# nagA (N-acetylglucosamine-6-phosphate deacetylase), Escherichia coli

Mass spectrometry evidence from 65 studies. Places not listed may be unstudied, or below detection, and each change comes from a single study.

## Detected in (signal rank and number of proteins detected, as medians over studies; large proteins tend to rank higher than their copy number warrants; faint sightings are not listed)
- bdelloplasts (Escherichia coli with Bdellovibrio bacteriovorus) — rank 180 of 670 (1 study)
- cultured cells (Escherichia coli with Escherichia virus T7) — rank 760 of 2700 (1 study)
- cultured cells (Escherichia coli with Eggerthella lenta) — rank 620 of 1300 (1 study)
- cultured cells — rank 740 of 1800 (58 studies, middle half 580 to 920)
- cultured cells (Escherichia coli with Escherichia phage hildybeyeler) — rank 930 of 2400 (1 study)
- biofilm — rank 1000 of 2200 (2 studies, 820 to 1200)
- cultured cells (Escherichia coli with Piromyces finnis) — rank 1000 of 1600 (1 study)

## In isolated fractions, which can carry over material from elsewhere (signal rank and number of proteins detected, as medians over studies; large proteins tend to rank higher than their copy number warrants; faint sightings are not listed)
- cultured cells, soluble high molecular weight fraction — rank 280 of 1800 (1 study)

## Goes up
- fur ryhB double deletion vs wild type, anaerobic growth — Escherichia coli K-12 MG1655 cells grown in MOPS glucose minimal medium — 2.3× (n=3)
- early stationary phase vs exponential phase — Escherichia coli K-12 DH5α cells grown in M9LB medium — 1.5× (n=3)
- exponential phase vs lag phase — OOPS interphase (protein-RNA adducts) from UV-cross-linked Escherichia coli K-12 DH5α cells grown in M9LB medium — 1.3× (n=3)
- mnmA deletion vs wild type — Escherichia coli BW25113 cells grown anaerobically in LB with nitrate — 1.5× (n=3)
- 2,2'-dipyridyl (iron chelation) vs no chelator, in tusA deletion — Escherichia coli BW25113 cells grown anaerobically in LB with nitrate — 1.5× (n=3)
- evolved K4Me1 vs K4e parental strain, during mevalonate production — engineered formatotrophic Escherichia coli K4 strains carrying the mevalonate pathway plasmid — 1.7× (n=4)
- Resc4 expression vs natural metC expression — soluble fraction of E. coli delta metC cells grown in minimal medium to stationary phase — 1.7× (n=3)

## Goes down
- periplasmic hGH production (DsbA signal peptide) vs empty vector — Escherichia coli W3110 Δrha cells carrying a rhamnose-inducible expression vector, grown in LB — 1.8× (n=3)
- periplasmic hGH production (OmpA signal peptide) vs empty vector — Escherichia coli W3110 Δrha cells carrying a rhamnose-inducible expression vector, grown in LB — 2× (n=3)
- periplasmic hGH production (PhoA signal peptide) vs empty vector — Escherichia coli W3110 Δrha cells carrying a rhamnose-inducible expression vector, grown in LB — 2.3× (n=3)
- aerobic vs anaerobic growth, wild type — uropathogenic Escherichia coli CFT073 cells grown in MOPS glucose minimal medium — 1.9× (n=3)